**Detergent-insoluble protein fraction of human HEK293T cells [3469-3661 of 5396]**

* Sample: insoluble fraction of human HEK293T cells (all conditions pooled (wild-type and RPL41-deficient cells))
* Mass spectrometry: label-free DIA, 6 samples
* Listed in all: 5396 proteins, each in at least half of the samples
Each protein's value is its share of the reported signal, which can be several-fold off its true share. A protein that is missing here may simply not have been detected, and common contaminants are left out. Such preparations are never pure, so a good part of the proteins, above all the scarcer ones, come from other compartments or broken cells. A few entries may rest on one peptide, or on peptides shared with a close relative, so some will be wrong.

gene_name	protein_id	protein_name	share (ppm)	found_in	annotated_in
TPGS1	Q6ZTW0	Tubulin polyglutamylase complex subunit 1	8.5	5/6	cytoplasm and cytoskeleton
MORF4L1	Q9UBU8	Mortality factor 4-like protein 1	8.5	6/6	nucleus
OSBPL8	Q9BZF1	Oxysterol-binding protein-related protein 8	8.5	6/6	endoplasmic reticulum and nucleus
TBCC	Q15814	Tubulin-specific chaperone C	8.4	6/6	cytoplasm
STK11IP	Q8N1F8	Serine/threonine-protein kinase 11-interacting protein	8.4	6/6	cytoplasm
GRB2	P62993	Growth factor receptor-bound protein 2	8.4	6/6	nucleus and cytoplasm
ELL	P55199	RNA polymerase II elongation factor ELL	8.4	6/6	nucleus and cajal body
RNF114	Q9Y508	E3 ubiquitin-protein ligase RNF114	8.4	6/6	cytoplasm and nucleus
SLC25A19	Q9HC21	Mitochondrial thiamine pyrophosphate carrier	8.4	6/6	mitochondrion
TXNL1	O43396	Thioredoxin-like protein 1	8.4	6/6	cytoplasm and nucleus
ALDH3A2	P51648	Aldehyde dehydrogenase family 3 member A2	8.4	6/6	microsome membrane and endoplasmic reticulum
STK3	Q13188	Serine/threonine-protein kinase 3	8.4	6/6	cytoplasm and nucleus
USP19	O94966	Ubiquitin carboxyl-terminal hydrolase 19	8.4	6/6	endoplasmic reticulum
LUZP1	Q86V48	Leucine zipper protein 1	8.4	6/6	cytoplasm and cytoskeleton
RTF2	Q9BY42	Replication termination factor 2	8.4	6/6	chromosome
EFR3B	Q9Y2G0	Protein EFR3 homolog B	8.4	6/6	cell membrane and cytoplasm
EEF1A2	Q05639	Elongation factor 1-alpha 2	8.4	6/6	endoplasmic reticulum
CENPK	Q9BS16	Centromere protein K	8.4	6/6	nucleus and chromosome
CHD8	Q9HCK8	Chromodomain-helicase-DNA-binding protein 8	8.4	6/6	nucleus
NAA35	Q5VZE5	N-alpha-acetyltransferase 35, NatC auxiliary subunit	8.3	6/6	cytoplasm
KPNA7	A9QM74	Importin subunit alpha-8	8.3	3/6	nucleus
PTPN11	Q06124	Tyrosine-protein phosphatase non-receptor type 11	8.3	6/6	cytoplasm and nucleus
PPIC	P45877	Peptidyl-prolyl cis-trans isomerase C	8.3	6/6	cytoplasm
TMEM223	A0PJW6	Transmembrane protein 223	8.3	5/6	mitochondrion
CHMP7	Q8WUX9	Charged multivesicular body protein 7	8.3	5/6	cytoplasm and nucleus
PIP4P1	Q86T03	Type 1 phosphatidylinositol 4,5-bisphosphate 4-phosphatase	8.3	6/6	late endosome membrane and lysosome
RANBP9	Q96S59	Ran-binding protein 9	8.3	6/6	cytoplasm and nucleus
STMN1	P16949	Stathmin	8.3	6/6	cytoplasm and cytoskeleton
VPS36	Q86VN1	Vacuolar protein-sorting-associated protein 36	8.3	6/6	cytoplasm and endosome
GLB1	P16278	Beta-galactosidase	8.3	6/6	lysosome and cytoplasm
SALL1	Q9NSC2	Sal-like protein 1	8.3	6/6	nucleus
ADSS1	Q8N142	Adenylosuccinate synthetase isozyme 1	8.3	6/6	cytoplasm
MED1	Q15648	Mediator of RNA polymerase II transcription subunit 1	8.2	6/6	nucleus
ACVR2A	P27037	Activin receptor type-2A	8.2	5/6	cell membrane
PPP6R1	Q9UPN7	Serine/threonine-protein phosphatase 6 regulatory subunit 1	8.2	6/6	cytoplasm
HSPA14	Q0VDF9	Heat shock 70 kDa protein 14	8.2	6/6	cytoplasm and cytosol
USP30	Q70CQ3	Ubiquitin carboxyl-terminal hydrolase 30	8.2	6/6	mitochondrion
PSRC1	Q6PGN9	Proline/serine-rich coiled-coil protein 1	8.2	6/6	cytoplasm and cytoskeleton
PABPC4L	P0CB38	Polyadenylate-binding protein 4-like	8.2	6/6	
CST6	Q15828	Cystatin-M	8.2	6/6	secreted
ADNP2	Q6IQ32	Activity-dependent neuroprotector homeobox protein 2	8.2	6/6	nucleus
SAP130	Q9H0E3	Histone deacetylase complex subunit SAP130	8.2	6/6	nucleus
ALAS1	P13196	5-aminolevulinate synthase, non-specific, mitochondrial	8.2	6/6	mitochondrion
SEC61G	P60059	Protein transport protein Sec61 subunit gamma	8.2	6/6	endoplasmic reticulum
ARG2	P78540	Arginase-2, mitochondrial	8.2	6/6	mitochondrion
COASY	Q13057	Bifunctional coenzyme A synthase	8.2	6/6	cytoplasm and mitochondrion
DTL	Q9NZJ0	Denticleless protein homolog	8.2	5/6	nucleus and cytoplasm
DYNC1I2	Q13409	Cytoplasmic dynein 1 intermediate chain 2	8.2	6/6	cytoplasm and cytoskeleton
SNX7	Q9UNH6	Sorting nexin-7	8.2	6/6	early endosome membrane
STRN4	Q9NRL3	Striatin-4	8.2	6/6	cytoplasm
ZNF589	Q86UQ0	Zinc finger protein 589	8.2	6/6	nucleus
ZNF483	Q8TF39	Zinc finger protein 483	8.2	6/6	nucleus
TPD52L2	O43399	Tumor protein D54	8.2	6/6	
COG5	Q9UP83	Conserved oligomeric Golgi complex subunit 5	8.1	6/6	cytoplasm and cytosol
AGPAT5	Q9NUQ2	1-acyl-sn-glycerol-3-phosphate acyltransferase epsilon	8.1	6/6	endoplasmic reticulum and nucleus
MSTO1	Q9BUK6	Protein misato homolog 1	8.1	6/6	mitochondrion and cytoplasm
PIN1	Q13526	Peptidyl-prolyl cis-trans isomerase NIMA-interacting 1	8.1	6/6	nucleus and cytoplasm
DAAM1	Q9Y4D1	Disheveled-associated activator of morphogenesis 1	8.1	6/6	cytoplasm and cytoskeleton
MCRIP1	C9JLW8	Mapk-regulated corepressor-interacting protein 1	8.1	5/6	nucleus and cytoplasm
BUB1B	O60566	Mitotic checkpoint serine/threonine-protein kinase BUB1 beta	8.1	6/6	cytoplasm and nucleus
NSL1	Q96IY1	Kinetochore-associated protein NSL1 homolog	8.1	6/6	nucleus and chromosome
ZDHHC9	Q9Y397	Palmitoyltransferase ZDHHC9	8.1	6/6	endoplasmic reticulum and Golgi
BDH2	Q9BUT1	Dehydrogenase/reductase SDR family member 6	8.1	5/6	cytoplasm
PLCH1	Q4KWH8	1-phosphatidylinositol 4,5-bisphosphate phosphodiesterase eta-1	8.1	6/6	cytoplasm and membrane
ADD3	Q9UEY8	Gamma-adducin	8.1	6/6	cytoplasm and cytoskeleton
DYNC2H1	Q8NCM8	Cytoplasmic dynein 2 heavy chain 1	8.1	6/6	cytoplasm and cytoskeleton
RCC2	Q9P258	Protein RCC2	8.1	6/6	nucleus and nucleolus
OGFR	Q9NZT2	Opioid growth factor receptor	8.1	6/6	cytoplasm and nucleus
UBE2D1/UBE2D4	P51668	Ubiquitin-conjugating enzyme E2 D1	8.1	4/6	cytoplasm
GEMIN8	Q9NWZ8	Gem-associated protein 8	8	6/6	nucleus and gem
LIG1	P18858	DNA ligase 1	8	6/6	nucleus
NUMBL	Q9Y6R0	Numb-like protein	8	4/6	cytoplasm
PNMA1	Q8ND90	Paraneoplastic antigen Ma1	8	6/6	nucleus and nucleolus
BABAM1	Q9NWV8	BRISC and BRCA1-A complex member 1	8	6/6	cytoplasm and nucleus
ANP32B	Q92688	Acidic leucine-rich nuclear phosphoprotein 32 family member B	8	6/6	nucleus and cytoplasm
SPCS2	Q15005	Signal peptidase complex subunit 2	8	6/6	endoplasmic reticulum
ELP2	Q6IA86	Elongator complex protein 2	8	6/6	cytoplasm and nucleus
TNIK	Q9UKE5	TRAF2 and NCK-interacting protein kinase	8	6/6	nucleus and cytoplasm
TFDP1	Q14186	Transcription factor Dp-1	8	6/6	nucleus and cytoplasm
SDR9C7	Q8NEX9	Short-chain dehydrogenase/reductase family 9C member 7	8	4/6	cytoplasm
ACOX1	Q15067	Peroxisomal acyl-coenzyme A oxidase 1	8	6/6	peroxisome
PRKCI	P41743	Protein kinase C iota type	8	6/6	cytoplasm and membrane
PELO	Q9BRX2	Protein pelota homolog	8	6/6	cytoplasm
PTPN14	Q15678	Tyrosine-protein phosphatase non-receptor type 14	8	6/6	cytoplasm and cytoskeleton
RSRC1	Q96IZ7	Serine/Arginine-related protein 53	8	6/6	nucleus and cytoplasm
AKAP11	Q9UKA4	A-kinase anchor protein 11	8	6/6	cytoplasm and cytoskeleton
TLE3	Q04726	Transducin-like enhancer protein 3	8	6/6	nucleus
SIGMAR1	Q99720	Sigma non-opioid intracellular receptor 1	8	5/6	nucleus and cytoplasmic vesicle
MTIF3	Q9H2K0	Translation initiation factor IF-3, mitochondrial	8	6/6	mitochondrion
MAP2K7	O14733	Dual specificity mitogen-activated protein kinase kinase 7	7.9	6/6	nucleus and cytoplasm
MTERF4	Q7Z6M4	Transcription termination factor 4, mitochondrial	7.9	6/6	mitochondrion
HIP1R	O75146	Huntingtin-interacting protein 1-related protein	7.9	6/6	cytoplasm and perinuclear region
BAIAP2L1	Q9UHR4	BAR/IMD domain-containing adapter protein 2-like 1	7.9	6/6	cytoplasm and cytoskeleton
HMGXB4	Q9UGU5	HMG domain-containing protein 4	7.9	6/6	nucleus
VPS51	Q9UID3	Vacuolar protein sorting-associated protein 51 homolog	7.9	6/6	Golgi and recycling endosome
ERBIN	Q96RT1	Erbin	7.9	6/6	cell junction and hemidesmosome
NDFIP2	Q9NV92	NEDD4 family-interacting protein 2	7.9	6/6	endosome membrane and Golgi
GPN1	Q9HCN4	GPN-loop GTPase 1	7.9	6/6	cytoplasm and nucleus
RBM33	Q96EV2	RNA-binding protein 33	7.9	6/6	nucleus and cytoplasm
NKD2	Q969F2	Protein naked cuticle homolog 2	7.9	6/6	cell membrane and cytoplasm
GINS4	Q9BRT9	DNA replication complex GINS protein SLD5	7.9	6/6	nucleus and chromosome
CD63	P08962	CD63 antigen	7.9	5/6	cell membrane and lysosome
NDRG2	Q9UN36	Protein NDRG2	7.9	6/6	cytoplasm and perinuclear region
ARIH2	O95376	E3 ubiquitin-protein ligase ARIH2	7.9	6/6	nucleus and cytoplasm
SF3B4	Q15427	Splicing factor 3B subunit 4	7.9	6/6	nucleus
ATG9A	Q7Z3C6	Autophagy-related protein 9A	7.9	6/6	preautophagosomal structure membrane and cytoplasmic vesicle
TMEM109	Q9BVC6	Voltage-gated monoatomic cation channel TMEM109	7.9	6/6	nucleus and endoplasmic reticulum
SERPINB5	P36952	Serpin B5	7.8	5/6	secreted and extracellular space
AVL9	Q8NBF6	Late secretory pathway protein AVL9 homolog	7.8	5/6	recycling endosome and membrane
MYO9A	B2RTY4	Unconventional myosin-IXa	7.8	6/6	membrane and cytoplasm
COA1	Q9GZY4	Cytochrome c oxidase assembly factor 1 homolog	7.8	6/6	mitochondrion
WASH3P/WASH2P/WASH6P	C4AMC7	Putative WAS protein family homolog 3	7.8	6/6	early endosome and early endosome membrane
DCP2	Q8IU60	m7GpppN-mRNA hydrolase	7.8	6/6	cytoplasm and p-body
PARS2	Q7L3T8	Probable proline--tRNA ligase, mitochondrial	7.8	6/6	mitochondrion
ZMAT2	Q96NC0	Zinc finger matrin-type protein 2	7.8	6/6	nucleus
WAPL	Q7Z5K2	Wings apart-like protein homolog	7.8	6/6	nucleus and chromosome
CENPM	Q9NSP4	Centromere protein M	7.8	6/6	nucleus and cytoplasm
TERF2IP	Q9NYB0	Telomeric repeat-binding factor 2-interacting protein 1	7.8	6/6	nucleus and cytoplasm
TRIP10	Q15642	Cdc42-interacting protein 4	7.8	6/6	cytoplasm and cytoskeleton
KIF15	Q9NS87	Kinesin-like protein KIF15	7.8	6/6	cytoplasm and cytoskeleton
VPS26B	Q4G0F5	Vacuolar protein sorting-associated protein 26B	7.8	6/6	cytoplasm and membrane
MORC4	Q8TE76	MORC family CW-type zinc finger protein 4	7.8	6/6	nucleus
NCAPH2	Q6IBW4	Condensin-2 complex subunit H2	7.8	6/6	nucleus and chromosome
AKAP12	Q02952	A-kinase anchor protein 12	7.8	6/6	cytoplasm and cell cortex
RPP14	O95059	Ribonuclease P protein subunit p14	7.8	6/6	nucleus and nucleolus
STX7	O15400	Syntaxin-7	7.8	6/6	early endosome membrane
GOLGB1	Q14789	Golgin subfamily B member 1	7.8	6/6	Golgi
DESI1	Q6ICB0	Desumoylating isopeptidase 1	7.8	5/6	cytoplasm and nucleus
WASHC5	Q12768	WASH complex subunit 5	7.8	6/6	cytoplasm and cytosol
METAP2	P50579	Methionine aminopeptidase 2	7.7	6/6	cytoplasm
RAB12	Q6IQ22	Ras-related protein Rab-12	7.7	6/6	recycling endosome membrane and lysosome
LEMD3	Q9Y2U8	Inner nuclear membrane protein Man1	7.7	6/6	nucleus
NDRG1	Q92597	Protein NDRG1	7.7	6/6	cytoplasm and cytosol
NRF1	Q16656	Nuclear respiratory factor 1	7.7	6/6	nucleus
GOPC	Q9HD26	Golgi-associated PDZ and coiled-coil motif-containing protein	7.7	6/6	cytoplasm and Golgi
THBS1	P07996	Thrombospondin-1	7.7	5/6	secreted and cell surface
AFG2B	Q9BVQ7	ATPase family gene 2 protein homolog B	7.7	6/6	cytoplasm and cytoskeleton
MRPL30	Q8TCC3	Large ribosomal subunit protein uL30m	7.7	6/6	mitochondrion
PKP3	Q9Y446	Plakophilin-3	7.7	5/6	nucleus and cell junction
ABHD12	Q8N2K0	Lysophosphatidylserine lipase ABHD12	7.7	6/6	endoplasmic reticulum
ARHGEF39	Q8N4T4	Rho guanine nucleotide exchange factor 39	7.7	5/6	cell membrane
COX16	Q9P0S2	Cytochrome c oxidase assembly protein COX16 homolog, mitochondrial	7.7	6/6	mitochondrion
MYL11	Q96A32	Myosin regulatory light chain 11	7.7	6/6	
LEF1	Q9UJU2	Lymphoid enhancer-binding factor 1	7.7	6/6	nucleus
RAB1A	P62820	Ras-related protein Rab-1A	7.6	6/6	Golgi and endoplasmic reticulum
PHKA1	P46020	Phosphorylase b kinase regulatory subunit alpha, skeletal muscle isoform	7.6	6/6	cell membrane
CYFIP2	Q96F07	Cytoplasmic FMR1-interacting protein 2	7.6	6/6	cytoplasm and nucleus
MED16	Q9Y2X0	Mediator of RNA polymerase II transcription subunit 16	7.6	6/6	nucleus
AAMP	Q13685	Angio-associated migratory cell protein	7.6	6/6	cell membrane and cytoplasm
NAGK	Q9UJ70	N-acetyl-D-glucosamine kinase	7.6	6/6	
ACSS1	Q9NUB1	Acetyl-coenzyme A synthetase 2-like, mitochondrial	7.6	6/6	mitochondrion
HAUS3	Q68CZ6	HAUS augmin-like complex subunit 3	7.6	6/6	cytoplasm and cytoskeleton
TMED4	Q7Z7H5	Transmembrane emp24 domain-containing protein 4	7.6	6/6	endoplasmic reticulum
CLDN12	P56749	Claudin-12	7.6	5/6	cell junction and tight junction
HAL	P42357	Histidine ammonia-lyase	7.6	6/6	
EPN1	Q9Y6I3	Epsin-1	7.6	5/6	cytoplasm and cell membrane
NEK7	Q8TDX7	Serine/threonine-protein kinase Nek7	7.6	6/6	nucleus and cytoplasm
MORC2	Q9Y6X9	ATPase MORC2	7.6	6/6	nucleus and cytoplasm
ZMPSTE24	O75844	CAAX prenyl protease 1 homolog	7.5	6/6	endoplasmic reticulum and nucleus
AAGAB	Q6PD74	Alpha- and gamma-adaptin-binding protein p34	7.5	6/6	cytoplasm and cytosol
L2HGDH	Q9H9P8	L-2-hydroxyglutarate dehydrogenase, mitochondrial	7.5	6/6	mitochondrion
RPS29	P62273	Small ribosomal subunit protein uS14	7.5	6/6	cytoplasm and cytosol
SET	Q01105	Protein SET	7.5	6/6	cytoplasm and cytosol
YEATS2	Q9ULM3	YEATS domain-containing protein 2	7.5	6/6	nucleus
ELP3	Q9H9T3	Elongator complex protein 3	7.5	6/6	cytoplasm and nucleus
MAP1B	P46821	Microtubule-associated protein 1B	7.5	6/6	cytoplasm and cytoskeleton
TIMM13	Q9Y5L4	Mitochondrial import inner membrane translocase subunit Tim13	7.5	6/6	mitochondrion
DIPK2A	Q8NDZ4	Divergent protein kinase domain 2A	7.5	6/6	cytoplasmic vesicle and copi-coated vesicle
AMBRA1	Q9C0C7	Activating molecule in BECN1-regulated autophagy protein 1	7.5	6/6	endoplasmic reticulum and cytoplasm
CTSA	P10619	Lysosomal protective protein	7.5	6/6	lysosome
AKAP13	Q12802	A-kinase anchor protein 13	7.5	4/6	cytoplasm and cytosol
CHCHD6	Q9BRQ6	MICOS complex subunit MIC25	7.5	4/6	mitochondrion
FBXO22	Q8NEZ5	F-box only protein 22	7.5	5/6	cytoplasm and nucleus
CLIP1	P30622	CAP-Gly domain-containing linker protein 1	7.5	6/6	cytoplasm and cytoskeleton
CLYBL	Q8N0X4	Citramalyl-CoA lyase, mitochondrial	7.5	6/6	mitochondrion
ALKBH1	Q13686	Nucleic acid dioxygenase ALKBH1	7.5	6/6	nucleus and mitochondrion
SP2	Q02086	Transcription factor Sp2	7.5	6/6	nucleus
SCARB2	Q14108	Lysosome membrane protein 2	7.5	6/6	lysosome
PAAF1	Q9BRP4	Proteasomal ATPase-associated factor 1	7.5	6/6	
EIF4E2	O60573	Eukaryotic translation initiation factor 4E type 2	7.5	6/6	cytoplasm and p-body
BAX	Q07812	Apoptosis regulator BAX	7.5	6/6	mitochondrion and cytoplasm
PLPBP	O94903	Pyridoxal phosphate homeostasis protein	7.5	6/6	
ACAT2	Q9BWD1	Acetyl-CoA acetyltransferase, cytosolic	7.5	6/6	cytoplasm and cytosol
PSPH	P78330	Phosphoserine phosphatase	7.5	5/6	cytoplasm and cytosol
SSBP2/SSBP3	P81877	Single-stranded DNA-binding protein 2	7.5	6/6	nucleus
SEL1L	Q9UBV2	Protein sel-1 homolog 1	7.5	6/6	endoplasmic reticulum
GBF1	Q92538	Golgi-specific brefeldin A-resistance guanine nucleotide exchange factor 1	7.5	6/6	Golgi and endoplasmic reticulum
QRICH1	Q2TAL8	Transcriptional regulator QRICH1	7.4	6/6	nucleus and cytoplasm
PSMD9	O00233	26S proteasome non-ATPase regulatory subunit 9	7.4	6/6	
SHPRH	Q149N8	E3 ubiquitin-protein ligase SHPRH	7.4	6/6	
JPH1	Q9HDC5	Junctophilin-1	7.4	6/6	cell membrane and endoplasmic reticulum
FTH1	P02794	Ferritin heavy chain	7.4	6/6	cytoplasm and lysosome
GUF1	Q8N442	Translation factor GUF1, mitochondrial	7.4	6/6	mitochondrion